## PA14_41640 – Putative 4-hydroxy-4-methyl-2-oxoglutarate aldolase, Pseudomonas aeruginosa

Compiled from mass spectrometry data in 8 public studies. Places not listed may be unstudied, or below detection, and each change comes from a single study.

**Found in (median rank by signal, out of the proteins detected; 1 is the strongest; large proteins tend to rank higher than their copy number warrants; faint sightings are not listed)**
pellicle biofilm — no. 340 of 1800 (1 study)
cultured cells — no. 580 of 2400 (7 studies, 210 to 1400)

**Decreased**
nutrient-replete growth vs 48 h nitrogen starvation, in Pseudomonas aeruginosa UCBPP-PA14 cells in MOPS minimal medium: 2.4-fold (n=4)
3 h vs 1 h of growth, in Pseudomonas aeruginosa PA14 liquid cultures: 1.6-fold (n=4)
6 h vs 1 h of growth, in Pseudomonas aeruginosa PA14 liquid cultures: 1.5-fold (n=4)